Protein content of human primary motor cortex in progressive supranuclear palsy (rows 1–305 of 3050)

Post-mortem primary motor cortex from patients with progressive supranuclear palsy was homogenized whole in an SDS buffer and analysed by label-free data-independent acquisition. Progressive supranuclear palsy is a 4-repeat tauopathy, in which tau isoforms carrying four microtubule-binding repeats aggregate in neurons and glia. The patients were chosen to span high and low tau seeding capacity, and both groups are combined here.

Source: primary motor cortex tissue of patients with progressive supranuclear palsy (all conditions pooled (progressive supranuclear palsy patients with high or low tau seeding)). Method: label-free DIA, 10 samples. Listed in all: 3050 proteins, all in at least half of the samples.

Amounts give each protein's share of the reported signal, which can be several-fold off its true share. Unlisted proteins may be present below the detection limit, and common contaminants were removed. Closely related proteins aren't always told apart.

| Symbol | Accession | Description | Abundance (ppm) |
| --- | --- | --- | --- |
| MBP | P02686 | Myelin basic protein | 34000 |
| GFAP | P14136 | Glial fibrillary acidic protein | 30000 |
| HBA1 | P69905 | Hemoglobin subunit alpha | 25000 |
| TPI1 | P60174 | Triosephosphate isomerase | 22000 |
| PEBP1 | P30086 | Phosphatidylethanolamine-binding protein 1 | 21000 |
| PPIA | P62937 | Peptidyl-prolyl cis-trans isomerase A | 20000 |
| UCHL1 | P09936 | Ubiquitin carboxyl-terminal hydrolase isozyme L1 | 16000 |
| PLP1 | P60201 | Myelin proteolipid protein | 16000 |
| DPYSL2 | Q16555 | Dihydropyrimidinase-related protein 2 | 16000 |
| MDH2 | P40926 | Malate dehydrogenase, mitochondrial | 15000 |
| ALDOA | P04075 | Fructose-bisphosphate aldolase A | 14000 |
| VCAN | P13611 | Versican core protein | 11000 |
| NEFL | P07196 | Neurofilament light polypeptide | 11000 |
| MAP1B | P46821 | Microtubule-associated protein 1B | 11000 |
| GAPDH | P04406 | Glyceraldehyde-3-phosphate dehydrogenase | 10000 |
| CNP | P09543 | 2',3'-cyclic-nucleotide 3'-phosphodiesterase | 9400 |
| TUBA1C | Q9BQE3 | Tubulin alpha-1C chain | 9200 |
| ATP5F1A | P25705 | ATP synthase F(1) complex subunit alpha, mitochondrial | 9100 |
| VDAC1 | P21796 | Non-selective voltage-gated ion channel VDAC1 | 8500 |
| ACTB | P60709 | Actin, cytoplasmic 1 | 8500 |
| MAP2 | P11137 | Microtubule-associated protein 2 | 8300 |
| COX5A | P20674 | Cytochrome c oxidase subunit 5A, mitochondrial | 8000 |
| SNCA | P37840 | Alpha-synuclein | 7800 |
| PKM | P14618 | Pyruvate kinase PKM | 7700 |
| SNCB | Q16143 | Beta-synuclein | 7100 |
| NEFM | P07197 | Neurofilament medium polypeptide | 7100 |
| HSPB1 | P04792 | Heat shock protein beta-1 | 6900 |
| SNCG | O76070 | Gamma-synuclein | 6600 |
| ATP5F1B | P06576 | ATP synthase F(1) complex subunit beta, mitochondrial | 6500 |
| PARK7 | Q99497 | Parkinson disease protein 7 | 6100 |
| MIF | P14174 | Macrophage migration inhibitory factor | 6000 |
| HBB | P68871 | Hemoglobin subunit beta | 5900 |
| COX6B1 | P14854 | Cytochrome c oxidase subunit 6B1 | 5800 |
| MAPT | P10636 | Microtubule-associated protein tau | 5800 |
| LGALS1 | P09382 | Galectin-1 | 5700 |
| MAP1A | P78559 | Microtubule-associated protein 1A | 5700 |
| PCMT1 | P22061 | Protein-L-isoaspartate(D-aspartate) O-methyltransferase | 5600 |
| ALDOC | P09972 | Fructose-bisphosphate aldolase C | 4900 |
| INA | Q16352 | Alpha-internexin | 4800 |
| NRCAM | Q92823 | Neuronal cell adhesion molecule | 4700 |
| MDH1 | P40925 | Malate dehydrogenase, cytoplasmic | 4600 |
| NFASC | O94856 | Neurofascin | 4500 |
| SYN1 | P17600 | Synapsin-1 | 4400 |
| PRDX1 | Q06830 | Peroxiredoxin-1 | 4400 |
| PRDX5 | P30044 | Peroxiredoxin-5, mitochondrial | 4200 |
| SPTAN1 | Q13813 | Spectrin alpha chain, non-erythrocytic 1 | 4200 |
| COX5B | P10606 | Cytochrome c oxidase subunit 5B, mitochondrial | 4100 |
| HSPD1 | P10809 | 60 kDa heat shock protein, mitochondrial | 4000 |
| NDUFV2 | P19404 | NADH dehydrogenase [ubiquinone] flavoprotein 2, mitochondrial | 4000 |
| AK1 | P00568 | Adenylate kinase isoenzyme 1 | 3900 |
| GNAO1 | P09471 | Guanine nucleotide-binding protein G(o) subunit alpha | 3900 |
| PFN1 | P07737 | Profilin-1 | 3900 |
| BIN1 | O00499 | Myc box-dependent-interacting protein 1 | 3900 |
| NEFH | P12036 | Neurofilament heavy polypeptide | 3800 |
| CTSD | P07339 | Cathepsin D | 3800 |
| HSPE1 | P61604 | 10 kDa heat shock protein, mitochondrial | 3700 |
| ACO2 | Q99798 | Aconitate hydratase, mitochondrial | 3700 |
| ENO1 | P06733 | Alpha-enolase | 3700 |
| ATP1B1 | P05026 | Sodium/potassium-transporting ATPase subunit beta-1 | 3600 |
| ATP5PD | O75947 | ATP synthase peripheral stalk subunit d, mitochondrial | 3600 |
| VDAC2 | P45880 | Non-selective voltage-gated ion channel VDAC2 | 3600 |
| HSPA8 | P11142 | Heat shock cognate 71 kDa protein | 3500 |
| PTGDS | P41222 | Prostaglandin-H2 D-isomerase | 3500 |
| ATP1A1 | P05023 | Sodium/potassium-transporting ATPase subunit alpha-1 | 3400 |
| CLTC | Q00610 | Clathrin heavy chain 1 | 3300 |
| SOD1 | P00441 | Superoxide dismutase [Cu-Zn] | 3300 |
| NHERF1 | O14745 | Na(+)/H(+) exchange regulatory cofactor NHE-RF1 | 3300 |
| STXBP1 | P61764 | Syntaxin-binding protein 1 | 3200 |
| MAP6 | Q96JE9 | Microtubule-associated protein 6 | 3200 |
| SPTBN1 | Q01082 | Spectrin beta chain, non-erythrocytic 1 | 3200 |
| BCAN | Q96GW7 | Brevican core protein | 3200 |
| CKB | P12277 | Creatine kinase B-type | 3100 |
| TUBB4A | P04350 | Tubulin beta-4A chain | 3100 |
| EPB41L3 | Q9Y2J2 | Band 4.1-like protein 3 | 3000 |
| CNTN1 | Q12860 | Contactin-1 | 3000 |
| CRYAB | P02511 | Alpha-crystallin B chain | 2900 |
| GNA13 | Q14344 | Guanine nucleotide-binding protein subunit alpha-13 | 2900 |
| DNM1L | O00429 | Dynamin-1-like protein | 2800 |
| CALM1 | P0DP23 | Calmodulin-1 | 2700 |
| HINT1 | P49773 | Adenosine 5'-monophosphoramidase HINT1 | 2600 |
| CLTB | P09497 | Clathrin light chain B | 2500 |
| BSN | Q9UPA5 | Protein bassoon | 2400 |
| HNRNPA2B1 | P22626 | Heterogeneous nuclear ribonucleoproteins A2/B1 | 2400 |
| PLEC | Q15149 | Plectin | 2400 |
| L1CAM | P32004 | Neural cell adhesion molecule L1 | 2400 |
| TUBB4B | P68371 | Tubulin beta-4B chain | 2400 |
| GNB1 | P62873 | Guanine nucleotide-binding protein G(I)/G(S)/G(T) subunit beta-1 | 2400 |
| MOG | Q16653 | Myelin-oligodendrocyte glycoprotein | 2300 |
| ETFA | P13804 | Electron transfer flavoprotein subunit alpha, mitochondrial | 2200 |
| UQCRFS1 | P47985 | Cytochrome b-c1 complex subunit Rieske, mitochondrial | 2200 |
| TUBB2A | Q13885 | Tubulin beta-2A chain | 2200 |
| TAGLN3 | Q9UI15 | Transgelin-3 | 2200 |
| ENO2 | P09104 | Gamma-enolase | 2100 |
| ACAT1 | P24752 | Acetyl-CoA acetyltransferase, mitochondrial | 2100 |
| NCAN | O14594 | Neurocan core protein | 2000 |
| LDHB | P07195 | L-lactate dehydrogenase B chain | 2000 |
| ANK2 | Q01484 | Ankyrin-2 | 2000 |
| HSPA9 | P38646 | Stress-70 protein, mitochondrial | 2000 |
| SRSF1 | Q07955 | Serine/arginine-rich splicing factor 1 | 2000 |
| KHSRP | Q92945 | Far upstream element-binding protein 2 | 2000 |
| NDUFA2 | O43678 | NADH dehydrogenase [ubiquinone] 1 alpha subcomplex subunit 2 | 2000 |
| GLO1 | Q04760 | Lactoylglutathione lyase | 1900 |
| TPPP | O94811 | Tubulin polymerization-promoting protein | 1900 |
| GLUD1 | P00367 | Glutamate dehydrogenase 1, mitochondrial | 1900 |
| ACYP2 | P14621 | Acylphosphatase-2 | 1800 |
| CLU | P10909 | Clusterin | 1800 |
| NSF | P46459 | Vesicle-fusing ATPase | 1800 |
| HP | P00738 | Haptoglobin | 1800 |
| AMPH | P49418 | Amphiphysin | 1800 |
| IGSF8 | Q969P0 | Immunoglobulin superfamily member 8 | 1800 |
| AKAP12 | Q02952 | A-kinase anchor protein 12 | 1800 |
| VIM | P08670 | Vimentin | 1800 |
| GOT2 | P00505 | Aspartate aminotransferase, mitochondrial | 1800 |
| CLTA | P09496 | Clathrin light chain A | 1700 |
| NDUFS6 | O75380 | NADH dehydrogenase [ubiquinone] iron-sulfur protein 6, mitochondrial | 1700 |
| PGK1 | P00558 | Phosphoglycerate kinase 1 | 1700 |
| CBR1 | P16152 | Carbonyl reductase [NADPH] 1 | 1700 |
| ATP6V1B2 | P21281 | V-type proton ATPase subunit B, brain isoform | 1600 |
| PALM | O75781 | Paralemmin-1 | 1600 |
| SYNPO | Q8N3V7 | Synaptopodin | 1600 |
| SSBP1 | Q04837 | Single-stranded DNA-binding protein, mitochondrial | 1600 |
| H3C1 | P68431 | Histone H3.1 | 1600 |
| GOT1 | P17174 | Aspartate aminotransferase, cytoplasmic | 1500 |
| RIDA | P52758 | 2-iminobutanoate/2-iminopropanoate deaminase | 1500 |
| DYNC1H1 | Q14204 | Cytoplasmic dynein 1 heavy chain 1 | 1500 |
| HSPA6 | P17066 | Heat shock 70 kDa protein 6 | 1500 |
| PDHB | P11177 | Pyruvate dehydrogenase E1 component subunit beta, mitochondrial | 1500 |
| SLC25A3 | Q00325 | Solute carrier family 25 member 3 | 1500 |
| ERP29 | P30040 | Endoplasmic reticulum resident protein 29 | 1500 |
| CADM4 | Q8NFZ8 | Cell adhesion molecule 4 | 1500 |
| AHNAK | Q09666 | Neuroblast differentiation-associated protein AHNAK | 1400 |
| LSAMP | Q13449 | Limbic system-associated membrane protein | 1400 |
| GAP43 | P17677 | Neuromodulin | 1400 |
| ATP1A3 | P13637 | Sodium/potassium-transporting ATPase subunit alpha-3 | 1400 |
| ATP5F1E | P56381 | ATP synthase F(1) complex subunit epsilon, mitochondrial | 1400 |
| PACSIN1 | Q9BY11 | Protein kinase C and casein kinase substrate in neurons protein 1 | 1400 |
| NCAM1 | P13591 | Neural cell adhesion molecule 1 | 1400 |
| NDUFA7 | O95182 | NADH dehydrogenase [ubiquinone] 1 alpha subcomplex subunit 7 | 1400 |
| HAPLN2 | Q9GZV7 | Hyaluronan and proteoglycan link protein 2 | 1400 |
| SEPTIN7 | Q16181 | Septin-7 | 1300 |
| DDAH1 | O94760 | N(G),N(G)-dimethylarginine dimethylaminohydrolase 1 | 1300 |
| VDAC3 | Q9Y277 | Non-selective voltage-gated ion channel VDAC3 | 1300 |
| NAPG | Q99747 | Gamma-soluble NSF attachment protein | 1300 |
| SNAP25 | P60880 | Synaptosomal-associated protein 25 | 1300 |
| VSNL1 | P62760 | Visinin-like protein 1 | 1300 |
| PRDX2 | P32119 | Peroxiredoxin-2 | 1300 |
| HK1 | P19367 | Hexokinase-1 | 1300 |
| RTN1 | Q16799 | Reticulon-1 | 1300 |
| TRAP1 | Q12931 | Heat shock protein 75 kDa, mitochondrial | 1300 |
| TPPP3 | Q9BW30 | Tubulin polymerization-promoting protein family member 3 | 1300 |
| ATP5PO | P48047 | ATP synthase peripheral stalk subunit OSCP, mitochondrial | 1300 |
| TUBB | P07437 | Tubulin beta chain | 1300 |
| CAMK2A | Q9UQM7 | Calcium/calmodulin-dependent protein kinase type II subunit alpha | 1300 |
| DYNLRB1 | Q9NP97 | Dynein light chain roadblock-type 1 | 1200 |
| ALB | P02768 | Albumin | 1200 |
| GDI1 | P31150 | Rab GDP dissociation inhibitor alpha | 1200 |
| BCAS1 | O75363 | Breast carcinoma-amplified sequence 1 | 1200 |
| NDRG1 | Q92597 | Protein NDRG1 | 1200 |
| HEBP1 | Q9NRV9 | Heme-binding protein 1 | 1200 |
| HSP90AA1 | P07900 | Heat shock protein HSP 90-alpha | 1200 |
| DBNL | Q9UJU6 | Drebrin-like protein | 1200 |
| MAG | P20916 | Myelin-associated glycoprotein | 1200 |
| TNR | Q92752 | Tenascin-R | 1200 |
| YWHAE | P62258 | 14-3-3 protein epsilon | 1200 |
| PIN1 | Q13526 | Peptidyl-prolyl cis-trans isomerase NIMA-interacting 1 | 1100 |
| BLVRB | P30043 | Flavin reductase (NADPH) | 1100 |
| AP2A1 | O95782 | AP-2 complex subunit alpha-1 | 1100 |
| UBE2V2 | Q15819 | Ubiquitin-conjugating enzyme E2 variant 2 | 1100 |
| ERMN | Q8TAM6 | Ermin | 1100 |
| SIRPA | P78324 | Tyrosine-protein phosphatase non-receptor type substrate 1 | 1100 |
| QDPR | P09417 | Dihydropteridine reductase | 1100 |
| TF | P02787 | Serotransferrin | 1100 |
| EIF4H | Q15056 | Eukaryotic translation initiation factor 4H | 1100 |
| PGAM1 | P18669 | Phosphoglycerate mutase 1 | 1100 |
| UQCRC2 | P22695 | Cytochrome b-c1 complex subunit 2, mitochondrial | 1100 |
| ATP1A2 | P50993 | Sodium/potassium-transporting ATPase subunit alpha-2 | 1100 |
| CA2 | P00918 | Carbonic anhydrase 2 | 1100 |
| PRDX3 | P30048 | Thioredoxin-dependent peroxide reductase, mitochondrial | 1000 |
| SLC1A2 | P43004 | Excitatory amino acid transporter 2 | 1000 |
| SNX3 | O60493 | Sorting nexin-3 | 1000 |
| IGLC2 | P0DOY2 | Immunoglobulin lambda constant 2 | 1000 |
| OMG | P23515 | Oligodendrocyte-myelin glycoprotein | 1000 |
| POTEF | A5A3E0 | POTE ankyrin domain family member F | 1000 |
| LASP1 | Q14847 | LIM and SH3 domain protein 1 | 990 |
| CS | O75390 | Citrate synthase, mitochondrial | 980 |
| OXR1 | Q8N573 | Oxidation resistance protein 1 | 980 |
| GSN | P06396 | Gelsolin | 960 |
| DCTN2 | Q13561 | Dynactin subunit 2 | 950 |
| NDUFS1 | P28331 | NADH-ubiquinone oxidoreductase 75 kDa subunit, mitochondrial | 930 |
| VCP | P55072 | Transitional endoplasmic reticulum ATPase | 930 |
| RPS21 | P63220 | Small ribosomal subunit protein eS21 | 910 |
| GPI | P06744 | Glucose-6-phosphate isomerase | 900 |
| PDIA3 | P30101 | Protein disulfide-isomerase A3 | 900 |
| VAPA | Q9P0L0 | Vesicle-associated membrane protein-associated protein A | 870 |
| CRMP1 | Q14194 | Dihydropyrimidinase-related protein 1 | 870 |
| H4C1 | P62805 | Histone H4 | 870 |
| DNM1 | Q05193 | Dynamin-1 | 860 |
| CNDP2 | Q96KP4 | Cytosolic non-specific dipeptidase | 850 |
| PFN2 | P35080 | Profilin-2 | 850 |
| HSPA5 | P11021 | Endoplasmic reticulum chaperone BiP | 850 |
| HSPA12A | O43301 | Heat shock 70 kDa protein 12A | 850 |
| CKMT1A | P12532 | Creatine kinase U-type, mitochondrial | 850 |
| CALR | P27797 | Calreticulin | 850 |
| ATP5F1D | P30049 | ATP synthase F(1) complex subunit delta, mitochondrial | 840 |
| HINT2 | Q9BX68 | Adenosine 5'-monophosphoramidase HINT2 | 840 |
| ATP6V1A | P38606 | V-type proton ATPase catalytic subunit A | 830 |
| ALDH6A1 | Q02252 | Methylmalonate-semialdehyde/malonate-semialdehyde dehydrogenase [acylating], mitochondrial | 830 |
| YWHAG | P61981 | 14-3-3 protein gamma | 820 |
| VGF | O15240 | Neurosecretory protein VGF | 820 |
| ARHGDIA | P52565 | Rho GDP-dissociation inhibitor 1 | 820 |
| SH3BGRL3 | Q9H299 | SH3 domain-binding glutamic acid-rich-like protein 3 | 820 |
| SCRN1 | Q12765 | Secernin-1 | 810 |
| ANXA6 | P08133 | Annexin A6 | 810 |
| ATP4A | P20648 | Potassium-transporting ATPase alpha chain 1 | 800 |
| MAP4 | P27816 | Microtubule-associated protein 4 | 800 |
| C1orf198 | Q9H425 | Uncharacterized protein C1orf198 | 780 |
| SOD2 | P04179 | Superoxide dismutase [Mn], mitochondrial | 780 |
| AHNAK2 | Q8IVF2 | Protein AHNAK2 | 780 |
| PHGDH | O43175 | D-3-phosphoglycerate dehydrogenase | 770 |
| GLUL | P15104 | Glutamine synthetase | 770 |
| YWHAZ | P63104 | 14-3-3 protein zeta/delta | 760 |
| SYP | P08247 | Synaptophysin | 760 |
| OPCML | Q14982 | Opioid-binding protein/cell adhesion molecule | 760 |
| ADD1 | P35611 | Alpha-adducin | 740 |
| PLIN3 | O60664 | Perilipin-3 | 740 |
| LDHA | P00338 | L-lactate dehydrogenase A chain | 730 |
| TPD52 | P55327 | Tumor protein D52 | 730 |
| PCBP1 | Q15365 | Poly(rC)-binding protein 1 | 720 |
| RAB33B | Q9H082 | Ras-related protein Rab-33B | 720 |
| COX4I1 | P13073 | Cytochrome c oxidase subunit 4 isoform 1, mitochondrial | 720 |
| RAB15 | P59190 | Ras-related protein Rab-15 | 720 |
| PNPO | Q9NVS9 | Pyridoxine-5'-phosphate oxidase | 710 |
| CNTN2 | Q02246 | Contactin-2 | 700 |
| UQCRC1 | P31930 | Cytochrome b-c1 complex subunit 1, mitochondrial | 690 |
| HBD | P02042 | Hemoglobin subunit delta | 690 |
| IGG1 | P0DOX5 | Immunoglobulin gamma-1 heavy chain | 690 |
| TUBA4A | P68366 | Tubulin alpha-4A chain | 680 |
| NNT | Q13423 | NAD(P) transhydrogenase, mitochondrial | 670 |
| FUBP1 | Q96AE4 | Far upstream element-binding protein 1 | 670 |
| FLNA | P21333 | Filamin-A | 660 |
| SRI | P30626 | Sorcin | 660 |
| TOLLIP | Q9H0E2 | Toll-interacting protein | 650 |
| SIRT2 | Q8IXJ6 | NAD-dependent protein deacetylase sirtuin-2 | 650 |
| RTN3 | O95197 | Reticulon-3 | 650 |
| APOD | P05090 | Apolipoprotein D | 640 |
| SGIP1 | Q9BQI5 | SH3-containing GRB2-like protein 3-interacting protein 1 | 640 |
| FH | P07954 | Fumarate hydratase, mitochondrial | 640 |
| TKT | P29401 | Transketolase | 640 |
| NSFL1C | Q9UNZ2 | NSFL1 cofactor p47 | 640 |
| PPP2R1A | P30153 | Serine/threonine-protein phosphatase 2A 65 kDa regulatory subunit A alpha isoform | 630 |
| HSP90AB1 | P08238 | Heat shock protein HSP 90-beta | 630 |
| STX1B | P61266 | Syntaxin-1B | 620 |
| GPM6A | P51674 | Neuronal membrane glycoprotein M6-a | 620 |
| CNTNAP1 | P78357 | Contactin-associated protein 1 | 610 |
| CST3 | P01034 | Cystatin-C | 610 |
| RTN4 | Q9NQC3 | Reticulon-4 | 610 |
| CRKL | P46109 | Crk-like protein | 610 |
| SH3BGRL | O75368 | Adapter SH3BGRL | 600 |
| SLC25A12 | O75746 | Electrogenic aspartate/glutamate antiporter SLC25A12, mitochondrial | 600 |
| UBA1 | P22314 | Ubiquitin-like modifier-activating enzyme 1 | 600 |
| TUBB1 | Q9H4B7 | Tubulin beta-1 chain | 590 |
| HSPA1A | P0DMV8 | Heat shock 70 kDa protein 1A | 590 |
| H1-4 | P10412 | Histone H1.4 | 590 |
| OXCT1 | P55809 | Succinyl-CoA:3-ketoacid coenzyme A transferase 1, mitochondrial | 590 |
| RPS28 | P62857 | Small ribosomal subunit protein eS28 | 580 |
| SORBS1 | Q9BX66 | Sorbin and SH3 domain-containing protein 1 | 580 |
| ADD2 | P35612 | Beta-adducin | 580 |
| SUCLG1 | P53597 | Succinate--CoA ligase [ADP/GDP-forming] subunit alpha, mitochondrial | 570 |
| TPP1 | O14773 | Tripeptidyl-peptidase 1 | 570 |
| STIP1 | P31948 | Stress-induced-phosphoprotein 1 | 570 |
| HSPA2 | P54652 | Heat shock-related 70 kDa protein 2 | 560 |
| FSCN1 | Q16658 | Fascin | 550 |
| SYN2 | Q92777 | Synapsin-2 | 550 |
| IDH3A | P50213 | Isocitrate dehydrogenase [NAD] subunit alpha, mitochondrial | 550 |
| HSPB8 | Q9UJY1 | Heat shock protein beta-8 | 550 |
| DPYSL3 | Q14195 | Dihydropyrimidinase-related protein 3 | 550 |
| CFL1 | P23528 | Cofilin-1 | 540 |
| SYT1 | P21579 | Synaptotagmin-1 | 540 |
| PPP3CA | Q08209 | Protein phosphatase 3 catalytic subunit alpha | 540 |
| DLD | P09622 | Dihydrolipoyl dehydrogenase, mitochondrial | 530 |
| TTC1 | Q99614 | Tetratricopeptide repeat protein 1 | 530 |
| CTTN | Q14247 | Src substrate cortactin | 520 |
| PRNP | P04156 | Major prion protein | 520 |
| GLOD4 | Q9HC38 | Glyoxalase domain-containing protein 4 | 520 |
| SNAP91 | O60641 | Clathrin coat assembly protein AP180 | 520 |
| PDHA1 | P08559 | Pyruvate dehydrogenase E1 component subunit alpha, somatic form, mitochondrial | 520 |
| PRDX6 | P30041 | Peroxiredoxin-6 | 520 |
| UBE2N | P61088 | Ubiquitin-conjugating enzyme E2 N | 510 |
| GLRX | P35754 | Glutaredoxin-1 | 510 |
| MARCKS | P29966 | Myristoylated alanine-rich C-kinase substrate | 500 |
| BTBD8 | Q5XKL5 | BTB/POZ domain-containing protein 8 | 500 |
| FKBP1A | P62942 | Peptidyl-prolyl cis-trans isomerase FKBP1A | 500 |
| ALDH7A1 | P49419 | Alpha-aminoadipic semialdehyde dehydrogenase | 500 |
| ATP6V1E1 | P36543 | V-type proton ATPase subunit E 1 | 490 |
| GPX1 | P07203 | Glutathione peroxidase 1 | 490 |
| TUFM | P49411 | Elongation factor Tu, mitochondrial | 490 |
| ISCU | Q9H1K1 | Iron-sulfur cluster assembly enzyme ISCU | 490 |
| SNX12 | Q9UMY4 | Sorting nexin-12 | 490 |
| IDH2 | P48735 | Isocitrate dehydrogenase [NADP], mitochondrial | 480 |
| RPS27A | P62979 | Ubiquitin-ribosomal protein eS31 fusion protein | 480 |
| EPB41L1 | Q9H4G0 | Band 4.1-like protein 1 | 480 |
| ATP6V0A1 | Q93050 | V-type proton ATPase 116 kDa subunit a 1 | 470 |
| PYGB | P11216 | Glycogen phosphorylase, brain form | 470 |
| NDUFS3 | O75489 | NADH dehydrogenase [ubiquinone] iron-sulfur protein 3, mitochondrial | 470 |
| ZYX | Q15942 | Zyxin | 460 |

Myelin proteins (MBP, PLP1, CNP) and the astrocyte marker GFAP lead the list, alongside neurofilaments, MAP1B, MAP2 and the three synucleins, as expected for cortex with some underlying white matter. Tau (MAPT) itself is among the more abundant proteins. Hemoglobin chains come from blood left in the post-mortem tissue.